== Small molecules identified in feces of a zoo-housed striped hyena (Hyaena hyaena) ==

A fresh fecal sample from a striped hyena kept at a zoological center was suspended in anaerobic buffered saline with glycerol and analysed by untargeted LC–MS/MS. Compound names come from matching fragment spectra to spectral libraries, which capture only a fraction of what feces contain. The hyena is a carnivore and scavenger, so its diet is mainly meat and bone.

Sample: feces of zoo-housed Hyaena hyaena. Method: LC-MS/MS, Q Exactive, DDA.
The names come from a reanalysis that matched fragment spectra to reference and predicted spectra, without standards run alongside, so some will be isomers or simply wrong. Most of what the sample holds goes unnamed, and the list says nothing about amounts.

  12-Ketolithocholic acid
  3a-7,12-Diketo-cholanic acid
  Arginine
  Aspartic acid
  Citrulline
  Glutamic acid
  Glutamine
  Glycyl-phenylalanine
  Lithocholic acid
  Met-Phe
  Methionine
  N-Acetylphenylalanine
  Pantothenic acid
  Testosterone
  Thr-Phe
  Trihydroxycholestanoic acid
  Tyrosine
  Tyrosyl-proline

The matches are dominated by amino acids, short phenylalanine-containing dipeptides and bile acids including lithocholic, keto- and diketo-cholanic acids, a pattern that fits protein digestion and bacterial bile acid modification in a meat-eater. Only one animal was sampled, so the list may not represent the species.